Arabidopsis thaliana RBCS-2B (Ribulose bisphosphate carboxylase small subunit 2B, chloroplastic)

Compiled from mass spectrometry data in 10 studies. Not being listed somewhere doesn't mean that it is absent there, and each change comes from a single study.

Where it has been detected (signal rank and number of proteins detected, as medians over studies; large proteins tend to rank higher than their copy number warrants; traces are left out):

  seedling (Arabidopsis thaliana with Actinacidiphila cocklensis): rank 2 of 2400 (1 study)
  seedling (Arabidopsis thaliana with Actinacidiphila bryophytorum): rank 2 of 2400 (1 study)
  whole plant: rank 6 of 5400 (2 studies, 5 to 7)
  rosette: rank 24 of 1700 (2 studies, 20 to 27)

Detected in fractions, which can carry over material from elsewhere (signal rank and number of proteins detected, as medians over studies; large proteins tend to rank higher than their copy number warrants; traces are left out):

  cotyledon, soluble fraction: rank 37 of 1800 (1 study)
  leaf, chloroplasts: rank 130 of 1400 (1 study)
  thylakoid, stroma lamellae: rank 120 of 410 (1 study)

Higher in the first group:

  24 h white light vs 0 h (etiolated), in whole seedlings of Arabidopsis thaliana Col-0 grown 3 days in the dark: 7.2x (n=3)
  48 h white light vs 0 h (etiolated), in whole seedlings of Arabidopsis thaliana Col-0 grown 3 days in the dark: 16x (n=3)
  72 h white light vs 0 h (etiolated), in whole seedlings of Arabidopsis thaliana Col-0 grown 3 days in the dark: 26x (n=3)
  96 h white light vs 0 h (etiolated), in whole seedlings of Arabidopsis thaliana Col-0 grown 3 days in the dark: 25x (n=3)

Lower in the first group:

  nitrogen starvation vs control with nitrogen, in Arabidopsis thaliana Col-0 plants: 3.2x (n=4)

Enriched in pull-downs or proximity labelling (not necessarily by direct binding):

  K48-linked tetraubiquitin pull-down vs monoubiquitin, in pull-downs from leaves of four-week-old Arabidopsis thaliana plants 24 h after spraying with 0.5 mM salicylic acid: 2.2x (n=3)